# acdh-8, Acyl CoA DeHydrogenase, Caenorhabditis elegans [Q21243]

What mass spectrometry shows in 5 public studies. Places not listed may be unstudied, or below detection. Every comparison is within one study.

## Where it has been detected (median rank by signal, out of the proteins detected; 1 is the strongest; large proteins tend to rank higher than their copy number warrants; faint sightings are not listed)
* young adult — rank 1400 of 5400 (1 study)
* whole organism — rank 2100 of 5100 (3 studies, 760 to 2900)

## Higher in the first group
* whole 4-day-old adult Caenorhabditis elegans EG1285 unc-47p::GFP GABAergic reporter worms; 200 µg/mL silica nanoparticles vs water mock control: 2.1× (n=6)

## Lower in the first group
* whole adult Caenorhabditis elegans worms fed E. coli HT115; adult day 12 vs adult day 2, both control RNAi: quantified only in control day 2 (n=5)